**Condensin complex subunit 2 (NCAPH) in Bos taurus**

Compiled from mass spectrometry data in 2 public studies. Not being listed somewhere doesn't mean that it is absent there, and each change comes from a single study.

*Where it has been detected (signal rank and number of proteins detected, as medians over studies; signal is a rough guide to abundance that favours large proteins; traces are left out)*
• MDBK cells: #1100 of 3100 (1 study)
• MDBK cells (Bos taurus with Caprine alphaherpesvirus 1): #1100 of 3100 (1 study)
• myoblasts: #3100 of 4800 (1 study)

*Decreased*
• conventional differentiation medium vs undifferentiated myoblasts in myoblast medium — primary bovine myoblast lines derived from skeletal muscle and expanded in culture — 2.5× (n=2)